# SAOUHSC_02103 (UPF0421 protein SAOUHSC_02103) in Staphylococcus aureus [Q2FX03]

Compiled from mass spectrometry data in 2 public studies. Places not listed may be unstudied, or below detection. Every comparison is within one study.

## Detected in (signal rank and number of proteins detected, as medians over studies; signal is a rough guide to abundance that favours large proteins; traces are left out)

- cultured cells — #970 of 1500 (1 study)

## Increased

- monensin-resistant mutant 3 vs susceptible parent strain, in Staphylococcus aureus USA300 JE2 strains grown in Mueller-Hinton broth: 1.3-fold (n=2)
- 3.13 µM I16 vs DMSO, stationary phase, in Staphylococcus aureus NCTC 8325 cultures in stationary growth phase: 1.6-fold (n=3)